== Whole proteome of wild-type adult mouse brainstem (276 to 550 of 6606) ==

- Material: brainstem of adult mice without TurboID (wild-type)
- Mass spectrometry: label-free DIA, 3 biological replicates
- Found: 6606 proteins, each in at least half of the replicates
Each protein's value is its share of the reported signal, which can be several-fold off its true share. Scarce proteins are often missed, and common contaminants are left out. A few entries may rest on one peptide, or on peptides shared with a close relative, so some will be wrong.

- Hsf2 [P38533] — 480 ppm
- Fis1 [Q9CQ92] — 480 ppm
- Kcnab2 [P62482] — 480 ppm
- Rab2a [P53994] — 480 ppm
- Ptprz1 [B9EKR1] — 480 ppm
- Sv2a [Q9JIS5] — 480 ppm
- Bcan [Q61361] — 480 ppm
- Atp6v0a1 [Q9Z1G4] — 470 ppm
- Ccdc167 [Q9D162] — 470 ppm
- Gnai2 [P08752] — 470 ppm
- Xk [Q9QXY7] — 470 ppm
- Ncdn [Q9Z0E0] — 470 ppm
- Atp6v0d1 [P51863] — 470 ppm
- Neu1 [O35657] — 470 ppm
- Map2 [P20357] — 460 ppm
- Gnb4 [P29387] — 460 ppm
- Map1b [P14873] — 460 ppm
- Pdcd6ip [Q9WU78] — 460 ppm
- Septin8 [Q8CHH9] — 460 ppm
- Sumo1 [P63166] — 460 ppm
- Tpt1 [P63028] — 450 ppm
- Slc3a2 [P10852] — 450 ppm
- Camk1 [Q91YS8] — 450 ppm
- Ap2b1 [Q9DBG3] — 450 ppm
- Bin1 [O08539] — 450 ppm
- Ube2e3 [P52483] — 450 ppm
- Tubb2b [Q9CWF2] — 440 ppm
- Guk1 [Q64520] — 440 ppm
- Gdi2 [Q61598] — 440 ppm
- Ndufb3 [Q9CQZ6] — 440 ppm
- Rab11b [P46638] — 440 ppm
- Uba1 [Q02053] — 440 ppm
- Ilf2 [Q9CXY6] — 440 ppm
- Hnrnpd [Q60668] — 430 ppm
- Slc6a1 [P31648] — 430 ppm
- Trpv6 [Q91WD2] — 430 ppm
- Hnrnpa3 [Q8BG05] — 430 ppm
- Ndufc2 [Q9CQ54] — 430 ppm
- Hapln1 [Q9QUP5] — 430 ppm
- Mocs3 [A2BDX3] — 430 ppm
- Lrrc47 [Q505F5] — 430 ppm
- Nptn [P97300] — 430 ppm
- Ldha [P06151] — 420 ppm
- Gns [Q8BFR4] — 420 ppm
- Pitpnm1 [O35954] — 420 ppm
- Sncg [Q9Z0F7] — 420 ppm
- Nxf1 [Q99JX7] — 420 ppm
- Pkia [P63248] — 420 ppm
- Fabp5 [Q05816] — 420 ppm
- Socs6 [Q9JLY0] — 420 ppm
- Syt1 [P46096] — 410 ppm
- Crmp1 [P97427] — 410 ppm
- Snca [O55042] — 410 ppm
- Cadps [Q80TJ1] — 410 ppm
- Rida [P52760] — 410 ppm
- Hspa4l [P48722] — 410 ppm
- Prdx4 [O08807] — 410 ppm
- Hnrnpk [P61979] — 410 ppm
- Vapb [Q9QY76] — 410 ppm
- Pcp4 [P63054] — 410 ppm
- Immt [Q8CAQ8] — 400 ppm
- Pdxk [Q8K183] — 400 ppm
- Pdia3 [P27773] — 400 ppm
- Aldh1a1 [P24549] — 400 ppm
- Rhoa [Q9QUI0] — 400 ppm
- Gripap1 [Q8VD04] — 400 ppm
- Vcp [Q01853] — 400 ppm
- Dstn [Q9R0P5] — 390 ppm
- Clta [O08585] — 390 ppm
- Necab3 [Q9D6J4] — 390 ppm
- Dmxl2 [Q8BPN8] — 390 ppm
- Sfxn5 [Q925N0] — 390 ppm
- Igsf8 [Q8R366] — 390 ppm
- Tpm1 [P58771] — 390 ppm
- Ermn [Q5EBJ4] — 390 ppm
- Ap1b1 [O35643] — 390 ppm
- Slc25a23 [Q6GQS1] — 390 ppm
- Eif4a2 [P10630] — 390 ppm
- Fbxo3 [Q9DC63] — 390 ppm
- Tagln3 [Q9R1Q8] — 390 ppm
- Hecw2 [Q6I6G8] — 390 ppm
- Syngr1 [O55100] — 380 ppm
- Cops2 [P61202] — 380 ppm
- Atp6v0c [P63082] — 380 ppm
- Gltp [Q9JL62] — 380 ppm
- Ap2s1 [P62743] — 380 ppm
- Napepld [Q8BH82] — 380 ppm
- Nipsnap1 [O55125] — 380 ppm
- Fscn1 [Q61553] — 370 ppm
- Ddt [O35215] — 370 ppm
- Slc25a18 [Q9DB41] — 370 ppm
- Otub1 [Q7TQI3] — 370 ppm
- Mtco1 [P00397] — 370 ppm
- Slc6a9 [P28571] — 370 ppm
- Stmn1 [P54227] — 370 ppm
- Actr1a [P61164] — 370 ppm
- Pafah1b2 [Q61206] — 360 ppm
- Tst [P52196] — 360 ppm
- Atp6v1h [Q8BVE3] — 360 ppm
- Eef1b [O70251] — 360 ppm
- Cadm3 [Q99N28] — 360 ppm
- Rtn4 [Q99P72] — 360 ppm
- Slc30a3 [P97441] — 360 ppm
- Hspa4 [Q61316] — 360 ppm
- Hapln2 [Q9ESM3] — 360 ppm
- Rala [P63321] — 350 ppm
- Lsamp [Q8BLK3] — 350 ppm
- Vat1 [Q62465] — 350 ppm
- Dpysl5 [Q9EQF6] — 350 ppm
- Uros [P51163] — 350 ppm
- Slc12a5 [Q91V14] — 350 ppm
- Wdr1 [O88342] — 350 ppm
- Calr [P14211] — 350 ppm
- Ppp2ca [P63330] — 350 ppm
- Necap1 [Q9CR95] — 350 ppm
- Nipsnap2 [O55126] — 350 ppm
- Rab7a [P51150] — 340 ppm
- Traf7 [Q922B6] — 340 ppm
- Ppp3ca [P63328] — 340 ppm
- Add2 [Q9QYB8] — 340 ppm
- Ndrg1 [Q62433] — 340 ppm
- Acot13 [Q9CQR4] — 340 ppm
- Hdhd2 [Q3UGR5] — 340 ppm
- Hnrnpa1 [P49312] — 340 ppm
- Gnai3 [Q9DC51] — 330 ppm
- Gch1 [Q05915] — 330 ppm
- Nudt3 [Q9JI46] — 330 ppm
- Ndufa11 [Q9D8B4] — 330 ppm
- Gpm6b [P35803] — 330 ppm
- Cltb [Q6IRU5] — 330 ppm
- Vim [P20152] — 330 ppm
- Phb1 [P67778] — 330 ppm
- Tbc1d7 [Q9D0K0] — 330 ppm
- Rhog [P84096] — 330 ppm
- Hmgb1 [P63158] — 330 ppm
- Hprt1 [P00493] — 330 ppm
- Rps2 [P25444] — 330 ppm
- Slc6a5 [Q761V0] — 330 ppm
- Dctn2 [Q99KJ8] — 320 ppm
- Rap1gds1 [E9Q912] — 320 ppm
- Atp6v1g2 [Q9WTT4] — 320 ppm
- Septin3 [Q9Z1S5] — 320 ppm
- Uqcr10 [Q8R1I1] — 320 ppm
- Capza2 [P47754] — 320 ppm
- Psat1 [Q99K85] — 320 ppm
- Mapre3 [Q6PER3] — 320 ppm
- Serpine2 [Q07235] — 320 ppm
- Anxa6 [P14824] — 320 ppm
- Dnmt3l [Q9CWR8] — 320 ppm
- Amph [Q7TQF7] — 320 ppm
- Skp1 [Q9WTX5] — 310 ppm
- Vps35 [Q9EQH3] — 310 ppm
- Myl6b [Q8CI43] — 310 ppm
- Etfb [Q9DCW4] — 310 ppm
- Lamb1 [P02469] — 310 ppm
- Ndufb10 [Q9DCS9] — 310 ppm
- Camk2g [Q923T9] — 310 ppm
- Septin5 [Q9Z2Q6] — 310 ppm
- Pdgfra [P26618] — 310 ppm
- Vat1l [Q80TB8] — 310 ppm
- Atp2a2 [O55143] — 310 ppm
- Alb [P07724] — 310 ppm
- Rps20 [P60867] — 310 ppm
- Ctsd [P18242] — 310 ppm
- Bsg [P18572] — 310 ppm
- Slc32a1 [O35633] — 310 ppm
- Atp6ap1 [Q9R1Q9] — 310 ppm
- Gpx4 [O70325] — 310 ppm
- Elp5 [Q99L85] — 310 ppm
- Rab4b [Q91ZR1] — 310 ppm
- Eef2 [P58252] — 310 ppm
- Ptgds [O09114] — 300 ppm
- Ptges3 [Q9R0Q7] — 300 ppm
- Cplx2 [P84086] — 300 ppm
- Cstb [Q62426] — 300 ppm
- Dpysl3 [Q62188] — 300 ppm
- Lrrn1 [Q61809] — 300 ppm
- Cdc42 [P60766] — 300 ppm
- Cand1 [Q6ZQ38] — 300 ppm
- Irgq [Q8VIM9] — 300 ppm
- Cyb5b [Q9CQX2] — 300 ppm
- Sfxn3 [Q91V61] — 300 ppm
- Map4 [P27546] — 300 ppm
- Sypl1 [O09117] — 300 ppm
- Mrpl51 [Q9CPY1] — 300 ppm
- Zmynd19 [Q9CQG3] — 300 ppm
- Pitpna [P53810] — 290 ppm
- Phgdh [Q61753] — 290 ppm
- Ndufs5 [Q99LY9] — 290 ppm
- Cbr1 [P48758] — 290 ppm
- Eloc [P83940] — 290 ppm
- Ppp3r1 [Q63810] — 290 ppm
- Usp5 [P56399] — 290 ppm
- H4c1 [P62806] — 290 ppm
- Cap2 [Q9CYT6] — 290 ppm
- Slc6a6 [O35316] — 290 ppm
- Dync1h1 [Q9JHU4] — 290 ppm
- Eef1g [Q9D8N0] — 290 ppm
- Pgm1 [Q9D0F9] — 290 ppm
- Atp2b1 [G5E829] — 290 ppm
- Pcbp1 [P60335] — 280 ppm
- Ndufa5 [Q9CPP6] — 280 ppm
- Rplp2 [P99027] — 280 ppm
- Akap12 [Q9WTQ5] — 280 ppm
- Hapln4 [Q80WM4] — 280 ppm
- Add1 [Q9QYC0] — 280 ppm
- Taldo1 [Q93092] — 280 ppm
- Jun [P05627] — 280 ppm
- Ndufa12 [Q7TMF3] — 280 ppm
- Cct7 [P80313] — 280 ppm
- St13 [Q99L47] — 280 ppm
- Cct4 [P80315] — 280 ppm
- Srgn [P13609] — 280 ppm
- Hsph1 [Q61699] — 280 ppm
- Grhpr [Q91Z53] — 270 ppm
- Cct2 [P80314] — 270 ppm
- Npm1 [Q61937] — 270 ppm
- Fgf4 [P11403] — 270 ppm
- Cyrib [Q921M7] — 270 ppm
- Vcan [Q62059] — 270 ppm
- Uqcrq [Q9CQ69] — 270 ppm
- Pla2g4a [P47713] — 270 ppm
- Scrn1 [Q9CZC8] — 270 ppm
- Rab6a [P35279] — 270 ppm
- Phyhipl [Q8BGT8] — 270 ppm
- Adam23 [Q9R1V7] — 270 ppm
- Bnc2 [Q8BMQ3] — 270 ppm
- Osbp [Q3B7Z2] — 270 ppm
- Slc25a22 [Q9D6M3] — 270 ppm
- Syn3 [Q8JZP2] — 270 ppm
- Gaa [P70699] — 270 ppm
- Kras [P32883] — 260 ppm
- Rab3c [P62823] — 260 ppm
- Myh10 [Q61879] — 260 ppm
- Cct3 [P80318] — 260 ppm
- Dnm3 [Q8BZ98] — 260 ppm
- Rps11 [P62281] — 260 ppm
- Efhd2 [Q9D8Y0] — 260 ppm
- Ndufb7 [Q9CR61] — 260 ppm
- Esd [Q9R0P3] — 260 ppm
- Clip2 [Q9Z0H8] — 260 ppm
- Atp6v1c1 [Q9Z1G3] — 260 ppm
- Cotl1 [Q9CQI6] — 260 ppm
- Eef1d [P57776] — 260 ppm
- Ube2l3 [P68037] — 260 ppm
- Gna13 [P27601] — 260 ppm
- Gnaq [P21279] — 260 ppm
- Acp1 [Q9D358] — 260 ppm
- Ncald [Q91X97] — 260 ppm
- Ppp1cb [P62141] — 260 ppm
- Ndufb9 [Q9CQJ8] — 260 ppm
- Fus [P56959] — 250 ppm
- Mapre1 [Q61166] — 250 ppm
- Tbc1d9 [Q3UYK3] — 250 ppm, detected in 2 of 3
- Dclk3 [Q8BWQ5] — 250 ppm
- Rhob [P62746] — 250 ppm
- Eif5a [P63242] — 250 ppm
- Rps3 [P62908] — 250 ppm
- Cd82 [P40237] — 250 ppm
- Hpcal1 [P62748] — 250 ppm
- Maoa [Q64133] — 250 ppm
- Napg [Q9CWZ7] — 250 ppm
- Rpl22 [P67984] — 250 ppm
- Ndufa6 [Q9CQZ5] — 250 ppm
- Pla2g7 [Q60963] — 250 ppm
- Rpsa [P14206] — 250 ppm
- Ntm [Q99PJ0] — 250 ppm
- Atox1 [O08997] — 250 ppm
- Kcnj10 [Q9JM63] — 250 ppm
- Cd86 [P42082] — 250 ppm
- Gnai1 [B2RSH2] — 250 ppm
- Capzb [P47757] — 240 ppm
- Ap3b2 [Q9JME5] — 240 ppm
- Fasn [P19096] — 240 ppm
- Ube2m [P61082] — 240 ppm